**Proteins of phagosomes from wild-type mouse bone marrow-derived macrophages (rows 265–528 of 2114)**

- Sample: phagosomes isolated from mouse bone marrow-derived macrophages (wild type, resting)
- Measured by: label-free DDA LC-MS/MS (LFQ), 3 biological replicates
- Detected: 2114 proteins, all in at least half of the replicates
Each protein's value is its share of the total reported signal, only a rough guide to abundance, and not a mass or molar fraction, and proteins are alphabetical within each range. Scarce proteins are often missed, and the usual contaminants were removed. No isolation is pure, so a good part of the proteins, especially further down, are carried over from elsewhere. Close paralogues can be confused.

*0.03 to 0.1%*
Multidrug resistance-associated protein 1 (Abcc1): annotated in: cell membrane and basolateral cell membrane; 3-ketoacyl-CoA thiolase A, peroxisomal (Acaa1a/Acaa1b): annotated in: peroxisome; 3-ketoacyl-CoA thiolase, mitochondrial (Acaa2): annotated in: mitochondrion; Aconitate hydratase, mitochondrial (Aco2): annotated in: mitochondrion; Disintegrin and metalloproteinase domain-containing protein 10 (Adam10): annotated in: cell membrane and Golgi; Adhesion G protein-coupled receptor E1 (Adgre1): annotated in: cell membrane; AP-2 complex subunit alpha-1 (Ap2a1): annotated in: cell membrane and membrane; Rho GTPase-activating protein 45 (Arhgap45): annotated in: cytoplasm and cell projection; ADP-ribosylation factor-like protein 8A (Arl8a): annotated in: late endosome membrane and lysosome; cAMP-regulated phosphoprotein 19 (Arpp19): annotated in: cytoplasm; Beta-2-microglobulin (B2m): annotated in: secreted; B-cell receptor-associated protein 31 (Bcap31): annotated in: endoplasmic reticulum.
C5a anaphylatoxin chemotactic receptor 1 (C5ar1): annotated in: cell membrane and cytoplasmic vesicle; Cell adhesion molecule 1 (Cadm1): annotated in: cell membrane and synaptic cell membrane; Adenylyl cyclase-associated protein 1 (Cap1): annotated in: cell membrane; Caprin-1 (Caprin1): annotated in: cytoplasm and cytoplasmic ribonucleoprotein granule; F-actin-capping protein subunit alpha-2 (Capza2); F-actin-capping protein subunit beta (Capzb): annotated in: cytoplasm and cytoskeleton; CMRF35-like molecule 8 (Cd300a): annotated in: cell membrane; CD81 antigen (Cd81): annotated in: cell membrane and basolateral cell membrane; Cytoskeleton-associated protein 4 (Ckap4): annotated in: endoplasmic reticulum and cell membrane; H(+)/Cl(-) exchange transporter 7 (Clcn7): annotated in: lysosome; Cytochrome c oxidase subunit 4 isoform 1, mitochondrial (Cox4i1): annotated in: mitochondrion; Complement component receptor 1-like protein (Cr1l): annotated in: membrane.
Protein CREG1 (Creg1): annotated in: secreted; Citrate synthase, mitochondrial (Cs): annotated in: mitochondrion; Cystatin-C (Cst3): annotated in: secreted; Cytochrome b5 (Cyb5a): annotated in: endoplasmic reticulum and microsome membrane; Cytochrome b-245 light chain (Cyba): annotated in: cell membrane; Disabled homolog 2 (Dab2): annotated in: cytoplasmic vesicle and clathrin-coated vesicle membrane; ATP-dependent RNA helicase DDX3Y (Ddx3y): annotated in: cytoplasm and nucleus; Dedicator of cytokinesis protein 2 (Dock2): annotated in: endomembrane system and cytoplasm; Enoyl-CoA hydratase, mitochondrial (Echs1): annotated in: mitochondrion; EH domain-containing protein 1 (Ehd1): annotated in: recycling endosome membrane and early endosome membrane; Eukaryotic translation initiation factor 4 gamma 1 (Eif4g1): annotated in: cytoplasm and nucleus; Engulfment and cell motility protein 1 (Elmo1): annotated in: cytoplasm and cell membrane.
Ectonucleotide pyrophosphatase/phosphodiesterase family member 1 (Enpp1): annotated in: cell membrane and basolateral cell membrane; Erbin (Erbin): annotated in: cell junction and hemidesmosome; Erlin-2 (Erlin2): annotated in: endoplasmic reticulum; Fatty acid-binding protein 5 (Fabp5): annotated in: cytoplasm and nucleus; Peptidyl-prolyl cis-trans isomerase FKBP1A (Fkbp1a): annotated in: cytoplasm and cytosol; Peptidyl-prolyl cis-trans isomerase FKBP2 (Fkbp2): annotated in: endoplasmic reticulum; Ferritin light chain 1 (Ftl1): annotated in: cytoplasm and cytoplasmic vesicle; FYN-binding protein 1 (Fyb1): annotated in: cytoplasm and nucleus; Lysosomal acid glucosylceramidase (Gba1): annotated in: lysosome; N-acetylglucosamine-6-sulfatase (Gns): annotated in: lysosome; Gelsolin (Gsn): annotated in: cytoplasm and cytoskeleton; Beta-hexosaminidase subunit alpha (Hexa): annotated in: lysosome.
Huntingtin-interacting protein 1 (Hip1): annotated in: cytoplasm and nucleus; Heme oxygenase 2 (Hmox2): annotated in: microsome membrane and endoplasmic reticulum; E3 ubiquitin-protein ligase HUWE1 (Huwe1): annotated in: cytoplasm and nucleus; Interferon-induced transmembrane protein 3 (Ifitm3): annotated in: cell membrane and late endosome membrane; Integrin alpha-X (Itgax): annotated in: membrane; Tyrosine-protein kinase JAK1 (Jak1): annotated in: endomembrane system; KH domain-containing, RNA-binding, signal transduction-associated protein 1 (Khdrbs1): annotated in: nucleus and cytoplasm; Uncharacterized protein KIAA1671 (Kiaa1671); Plastin-2 (Lcp1): annotated in: cytoplasm and cytoskeleton; Lysosomal acid lipase/cholesteryl ester hydrolase (Lipa): annotated in: lysosome; Leucine-rich repeat-containing protein 59 (Lrrc59): annotated in: microsome membrane and endoplasmic reticulum; Lymphocyte antigen 86 (Ly86): annotated in: secreted and extracellular space.
Microtubule-actin cross-linking factor 1, isoforms 1/2/3/4 (Macf1): annotated in: cytoplasm and cytoskeleton; Lysosomal alpha-mannosidase (Man2b1): annotated in: lysosome; Microtubule-associated protein 4 (Map4): annotated in: cytoplasm and cytoskeleton; Malate dehydrogenase, mitochondrial (Mdh2): annotated in: mitochondrion; Tyrosine-protein kinase Mer (Mertk): annotated in: cell membrane; Lysosomal dipeptide transporter MFSD1 (Mfsd1): annotated in: lysosome; Myeloid-associated differentiation marker (Myadm): annotated in: membrane; Unconventional myosin-Ic (Myo1c): annotated in: cytoplasm and nucleus; Unconventional myosin-Ig (Myo1g): annotated in: cell membrane and cell projection; Nicastrin (Ncstn): annotated in: membrane and cytoplasmic vesicle membrane; Non-POU domain-containing octamer-binding protein (Nono): annotated in: nucleus and nucleolus; Vesicle-fusing ATPase (Nsf): annotated in: cytoplasm.
P2X purinoceptor 4 (P2rx4): annotated in: cell membrane and lysosome; P2X purinoceptor 7 (P2rx7): annotated in: cell membrane; Poly(rC)-binding protein 1 (Pcbp1): annotated in: nucleus and cytoplasm; PEST proteolytic signal-containing nuclear protein (Pcnp): annotated in: nucleus; Profilin-1 (Pfn1): annotated in: cytoplasm and cytoskeleton; Phosphoglycerate mutase 1 (Pgam1); Phosphoglycerate kinase 1 (Pgk1): annotated in: cytoplasm and cytosol; Prohibitin-2 (Phb2): annotated in: mitochondrion and cytoplasm; Phosphatidylinositol 4-kinase type 2-alpha (Pi4k2a): annotated in: Golgi and membrane raft; Piezo-type mechanosensitive ion channel component 1 (Piezo1): annotated in: endoplasmic reticulum and cell membrane; Urokinase-type plasminogen activator (Plau): annotated in: secreted; Urokinase plasminogen activator surface receptor (Plaur): annotated in: cell membrane and secreted.
5'-3' exonuclease PLD4 (Pld4): annotated in: endoplasmic reticulum and Golgi; Plexin-A1 (Plxna1): annotated in: cell membrane; Phostensin (Ppp1r18): annotated in: cytoplasm and cytoskeleton; Glucosidase 2 subunit beta (Prkcsh): annotated in: endoplasmic reticulum; Tyrosine-protein phosphatase non-receptor type 6 (Ptpn6): annotated in: cytoplasm and nucleus; Receptor-type tyrosine-protein phosphatase alpha (Ptpra): annotated in: cell membrane and cell junction; Rab11 family-interacting protein 5 (Rab11fip5): annotated in: cytoplasm and recycling endosome membrane; Ras-related protein Rab-18 (Rab18): annotated in: endoplasmic reticulum and Golgi; Ras-related protein Rab-35 (Rab35): annotated in: cell membrane and membrane; Ras-related protein Rab-5A (Rab5a): annotated in: cell membrane and early endosome membrane; Ras-related protein Rab-5B (Rab5b): annotated in: cell membrane and early endosome membrane; Ras-related C3 botulinum toxin substrate 2 (Rac2): annotated in: cytoplasm and membrane.
Ras-related protein Ral-B (Ralb): annotated in: cell membrane and midbody; Ribonucleoprotein PTB-binding 1 (Raver1): annotated in: nucleus and cytoplasm; Receptor-interacting serine/threonine-protein kinase 3 (Ripk3): annotated in: cytoplasm and cytosol; Large ribosomal subunit protein uL5 (Rpl11): annotated in: nucleus and nucleolus; Large ribosomal subunit protein uL11 (Rpl12): annotated in: cytoplasm; Small ribosomal subunit protein eS27 (Rps27): annotated in: cytoplasm and nucleus; Small ribosomal subunit protein eS7 (Rps7): annotated in: cytoplasm and cytoskeleton; RNA-splicing ligase RtcB homolog (Rtcb): annotated in: nucleus and cytoplasm; Protein S100-A10 (S100a10); Phosphatidylinositol-3-phosphatase SAC1 (Sacm1l): annotated in: endoplasmic reticulum and Golgi; Secretory carrier-associated membrane protein 1 (Scamp1): annotated in: Golgi and recycling endosome membrane; Secretory carrier-associated membrane protein 2 (Scamp2): annotated in: Golgi and recycling endosome membrane.
Vesicle-trafficking protein SEC22b (Sec22b): annotated in: endoplasmic reticulum and Golgi; Protein transport protein Sec23B (Sec23b): annotated in: cytoplasmic vesicle and copii-coated vesicle membrane; Splicing factor 1 (Sf1): annotated in: nucleus; Anion exchange protein 2 (Slc4a2): annotated in: apical cell membrane and basolateral cell membrane; Large neutral amino acids transporter small subunit 2 (Slc7a8): annotated in: cell membrane and basolateral cell membrane; Sodium/hydrogen exchanger 9 (Slc9a9): annotated in: late endosome membrane and cell membrane; Sorting nexin-27 (Snx27): annotated in: early endosome membrane and cytoplasm; Sorting nexin-4 (Snx4): annotated in: early endosome and early endosome membrane; Cytospin-B (Specc1): annotated in: nucleus and membrane; Translocon-associated protein subunit delta (Ssr4): annotated in: endoplasmic reticulum; Metalloreductase STEAP3 (Steap3): annotated in: endosome membrane; Syntaxin-4 (Stx4): annotated in: cell membrane and cell projection.
Syntaxin-binding protein 2 (Stxbp2); Tyrosine-protein kinase SYK (Syk): annotated in: cell membrane and cytoplasm; Synaptogyrin-1 (Syngr1): annotated in: cytoplasmic vesicle and secretory vesicle; Toll-like receptor 7 (Tlr7): annotated in: endosome membrane and endoplasmic reticulum; Transmembrane emp24 domain-containing protein 9 (Tmed9): annotated in: endoplasmic reticulum and Golgi; Transmembrane protein 106A (Tmem106a): annotated in: cell membrane; Transmembrane protein 9B (Tmem9b): annotated in: lysosome and early endosome membrane; Tripeptidyl-peptidase 1 (Tpp1): annotated in: lysosome and melanosome; Triggering receptor expressed on myeloid cells 2 (Trem2): annotated in: cell membrane and secreted; Tripartite motif-containing protein 14 (Trim14): annotated in: mitochondrion and cytoplasmic vesicle; Vesicle-associated membrane protein 7 (Vamp7): annotated in: cytoplasmic vesicle and secretory vesicle membrane; Transitional endoplasmic reticulum ATPase (Vcp): annotated in: cytoplasm and cytosol.
Intermembrane lipid transfer protein VPS13C (Vps13c): annotated in: mitochondrion and lipid droplet; Vacuolar protein sorting-associated protein 26A (Vps26a): annotated in: cytoplasm and endosome membrane; Vesicle transport through interaction with t-SNAREs homolog 1B (Vti1b): annotated in: early endosome membrane and late endosome membrane; Actin nucleation-promoting factor WAS (Was): annotated in: cytoplasm and cytoskeleton; WASH complex subunit 5 (Washc5): annotated in: cytoplasm and cytosol; WAS/WASL-interacting protein family member 1 (Wipf1): annotated in: cytoplasmic vesicle and cytoplasm.

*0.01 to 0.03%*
ATP-binding cassette sub-family C member 3 (Abcc3): annotated in: basolateral cell membrane and basal cell membrane; Peroxisomal acyl-coenzyme A oxidase 3 (Acox3): annotated in: peroxisome; Lysosomal acid phosphatase (Acp2): annotated in: lysosome; Alpha-actinin-4 (Actn4): annotated in: nucleus and cytoplasm; Disintegrin and metalloproteinase domain-containing protein 9 (Adam9): annotated in: cell membrane; Alkyldihydroxyacetonephosphate synthase, peroxisomal (Agps): annotated in: peroxisome; Putative adenosylhomocysteinase 3 (Ahcyl2): annotated in: cytoplasm and microsome; Arachidonate 5-lipoxygenase-activating protein (Alox5ap): annotated in: nucleus and endoplasmic reticulum; THO complex subunit 4 (Alyref/Alyref2): annotated in: nucleus and cytoplasm; AP-2 complex subunit mu (Ap2m1): annotated in: cell membrane and membrane; Rho GTPase-activating protein 25 (Arhgap25); Aspartyl/asparaginyl beta-hydroxylase (Asph): annotated in: endoplasmic reticulum and sarcoplasmic reticulum membrane; ATP synthase peripheral stalk subunit d, mitochondrial (Atp5pd): annotated in: mitochondrion; ATP synthase peripheral stalk subunit OSCP, mitochondrial (Atp5po): annotated in: mitochondrion; Complement C1q subcomponent subunit C (C1qc): annotated in: secreted and cell surface; Coiled-coil domain-containing protein 22 (Ccdc22): annotated in: endosome and cytoplasm; Vacuolar fusion protein CCZ1 homolog (Ccz1): annotated in: lysosome; Leukocyte surface antigen CD47 (Cd47): annotated in: cell membrane; Cyclin-dependent kinase 5 (Cdk5): annotated in: nucleus and cytoplasm; Charged multivesicular body protein 1a (Chmp1a): annotated in: cytoplasm and endosome membrane; Charged multivesicular body protein 1B1 (Chmp1b1/Chmp1b2): annotated in: cytoplasm and cytosol; Charged multivesicular body protein 2a (Chmp2a): annotated in: late endosome membrane and cytoplasm.
Charged multivesicular body protein 5 (Chmp5): annotated in: cytoplasm and cytosol; C-type lectin domain family 12 member A (Clec12a): annotated in: cell membrane; CCHC-type zinc finger nucleic acid binding protein (Cnbp): annotated in: nucleus and cytoplasm; Coronin-1C (Coro1c): annotated in: cell membrane and cell projection; Catenin delta-1 (Ctnnd1): annotated in: cell junction and adherens junction; Sphingolipid delta(4)-desaturase DES1 (Degs1): annotated in: mitochondrion and endoplasmic reticulum; DnaJ homolog subfamily B member 11 (Dnajb11): annotated in: endoplasmic reticulum; DnaJ homolog subfamily C member 3 (Dnajc3): annotated in: endoplasmic reticulum; Endothelial differentiation-related factor 1 (Edf1): annotated in: cytoplasm and nucleus; Eukaryotic initiation factor 4A-I (Eif4a1/Eif4a2): annotated in: cytoplasm and perinuclear region; Eukaryotic translation initiation factor 4B (Eif4b); Eukaryotic translation initiation factor 4 gamma 2 (Eif4g2); Endoplasmic reticulum resident protein 44 (Erp44): annotated in: endoplasmic reticulum; S-formylglutathione hydrolase (Esd): annotated in: cytoplasm and cytoplasmic vesicle; High affinity immunoglobulin gamma Fc receptor I (Fcgr1): annotated in: cell membrane; Flotillin-1 (Flot1): annotated in: cell membrane and endosome; Flotillin-2 (Flot2): annotated in: cell membrane and membrane; Formin-like protein 1 (Fmnl1): annotated in: cytoplasm and cell membrane; Aspartate aminotransferase, mitochondrial (Got2): annotated in: mitochondrion and cell membrane; G-protein-signaling modulator 3 (Gpsm3): annotated in: cytoplasm; Growth factor receptor-bound protein 2 (Grb2): annotated in: nucleus and cytoplasm; Glutathione S-transferase Mu 1 (Gstm1): annotated in: cytoplasm.
Hereditary hemochromatosis protein homolog (Hfe): annotated in: cell membrane; Heparan-alpha-glucosaminide N-acetyltransferase (Hgsnat): annotated in: lysosome; Histone H2B type 1-P (Hist1h2bp/H2bc4/H2bc18/…): annotated in: nucleus and chromosome; Heterogeneous nuclear ribonucleoprotein A0 (Hnrnpa0): annotated in: nucleus; Heparanase (Hpse): annotated in: lysosome and secreted; Estradiol 17-beta-dehydrogenase 11 (Hsd17b11): annotated in: endoplasmic reticulum and lipid droplet; Very-long-chain 3-oxoacyl-CoA reductase (Hsd17b12): annotated in: endoplasmic reticulum; Isocitrate dehydrogenase [NADP], mitochondrial (Idh2): annotated in: mitochondrion; MICOS complex subunit Mic60 (Immt): annotated in: mitochondrion; IST1 homolog (Ist1): annotated in: cytoplasmic vesicle and cytoplasm; Kinesin-like protein KIF16B (Kif16b): annotated in: cytoplasm and cytoskeleton; Ragulator complex protein LAMTOR3 (Lamtor3): annotated in: late endosome membrane; Linker for activation of T-cells family member 2 (Lat2): annotated in: cell membrane; Lymphocyte cytosolic protein 2 (Lcp2): annotated in: cytoplasm; Legumain (Lgmn): annotated in: lysosome; Protein ERGIC-53 (Lman1): annotated in: endoplasmic reticulum and Golgi; Vesicular integral-membrane protein VIP36 (Lman2): annotated in: Golgi; Lysosomal cobalamin transport escort protein LMBD1 (Lmbrd1): annotated in: endoplasmic reticulum and lysosome; Lipoprotein lipase (Lpl): annotated in: cell membrane and secreted; Microtubule-associated protein 1S (Map1s): annotated in: nucleus and cytoplasm; Lactadherin (Mfge8): annotated in: membrane and secreted; [F-actin]-monooxygenase MICAL1 (Mical1): annotated in: cytoplasm and cytoskeleton.
Malectin (Mlec): annotated in: endoplasmic reticulum; Myeloperoxidase (Mpo): annotated in: lysosome; Myosin regulatory light chain 12B (Myl12b); Myosin light polypeptide 6 (Myl6); Gamma-soluble NSF attachment protein (Napg): annotated in: membrane and Golgi; Nucleolin (Ncl): annotated in: nucleus and nucleolus; Nucleobindin-1 (Nucb1): annotated in: Golgi and cytoplasm; Oxysterol-binding protein-related protein 1 (Osbpl1a): annotated in: late endosome; PDZ and LIM domain protein 5 (Pdlim5): annotated in: postsynaptic density and presynapse; 6-phosphogluconate dehydrogenase, decarboxylating (Pgd): annotated in: cytoplasm; Prohibitin 1 (Phb1): annotated in: mitochondrion and nucleus; Phosphatidylinositol-binding clathrin assembly protein (Picalm): annotated in: cell membrane and membrane; Plexin-C1 (Plxnc1): annotated in: membrane; Plexin-D1 (Plxnd1): annotated in: cell membrane and cell projection; Serum paraoxonase/lactonase 3 (Pon3): annotated in: secreted and extracellular space; Serine/threonine-protein phosphatase PP1-alpha catalytic subunit (Ppp1ca): annotated in: cytoplasm and nucleus; Palmitoyl-protein thioesterase 1 (Ppt1): annotated in: lysosome and secreted; Peroxiredoxin-5, mitochondrial (Prdx5): annotated in: mitochondrion and cytoplasm; Protein kinase C beta type (Prkcb): annotated in: cytoplasm and nucleus; Protein PRRC2C (Prrc2c): annotated in: cytoplasm and stress granule; Ras-related protein Rab-22A (Rab22a): annotated in: endosome membrane and cell membrane; Ras-related protein Rab-9A (Rab9a): annotated in: cell membrane and endoplasmic reticulum.
Ras-related protein Rap-2a (Rap2a): annotated in: midbody and cell projection; RNA-binding protein 14 (Rbm14): annotated in: nucleus and nucleolus; Receptor expression-enhancing protein 5 (Reep5): annotated in: endoplasmic reticulum and sarcoplasmic reticulum membrane; Regulator of G-protein signaling 10 (Rgs10): annotated in: cytoplasm and cytosol; Transforming protein RhoA (Rhoa): annotated in: cell membrane and cytoplasm; Protein XRP2 (Rp2): annotated in: cell membrane and cell projection; Large ribosomal subunit protein uL10 (Rplp0): annotated in: nucleus and cytoplasm; Large ribosomal subunit protein P2 (Rplp2); Small ribosomal subunit protein uS8 (Rps15a): annotated in: cytoplasm and nucleus; Small ribosomal subunit protein eS19 (Rps19): annotated in: cytoplasm and nucleus; Small ribosomal subunit protein uS10 (Rps20): annotated in: cytoplasm; Small ribosomal subunit protein uS3 (Rps3): annotated in: cytoplasm and nucleus; Stromal cell-derived factor 2-like protein 1 (Sdf2l1): annotated in: endoplasmic reticulum; Protein transport protein Sec61 subunit beta (Sec61b): annotated in: endoplasmic reticulum; SH3 and PX domain-containing protein 2B (Sh3pxd2b): annotated in: cytoplasm and cell projection; Glucose-6-phosphate exchanger SLC37A2 (Slc37a2): annotated in: endoplasmic reticulum; Large neutral amino acids transporter small subunit 4 (Slc43a2): annotated in: cell membrane and basolateral cell membrane; Choline transporter-like protein 2 (Slc44a2): annotated in: cell membrane and mitochondrion; Cyclic GMP-AMP phosphodiesterase SMPDL3A (Smpdl3a): annotated in: secreted; Sorting nexin-1 (Snx1): annotated in: endosome membrane and Golgi; Sorting nexin-17 (Snx17): annotated in: cytoplasm and early endosome; Sterol O-acyltransferase 1 (Soat1): annotated in: endoplasmic reticulum.
Signal peptidase complex subunit 2 (Spcs2): annotated in: endoplasmic reticulum; Stromal interaction molecule 1 (Stim1): annotated in: cell membrane and endoplasmic reticulum; Dolichyl-diphosphooligosaccharide--protein glycosyltransferase subunit STT3A (Stt3a): annotated in: endoplasmic reticulum; Syntaxin-3 (Stx3): annotated in: membrane and photoreceptor inner segment; Syntaxin-8 (Stx8): annotated in: membrane; Heterogeneous nuclear ribonucleoprotein Q (Syncrip): annotated in: nucleus and nucleoplasm; Synaptophysin-like protein 1 (Sypl1): annotated in: cytoplasmic vesicle membrane and melanosome; Thromboxane-A synthase (Tbxas1): annotated in: endoplasmic reticulum; Transketolase (Tkt); Cell cycle control protein 50A (Tmem30a): annotated in: membrane and cell membrane; Elongation factor Tu, mitochondrial (Tufm): annotated in: mitochondrion; Vacuolar protein sorting-associated protein 11 homolog (Vps11): annotated in: late endosome membrane and lysosome; Vacuolar protein sorting-associated protein 45 (Vps45): annotated in: Golgi and endosome membrane; WASH complex subunit 4 (Washc4): annotated in: early endosome; WD repeat-containing protein 91 (Wdr91): annotated in: early endosome membrane and late endosome membrane; 14-3-3 protein zeta/delta (Ywhaz): annotated in: cytoplasm and melanosome.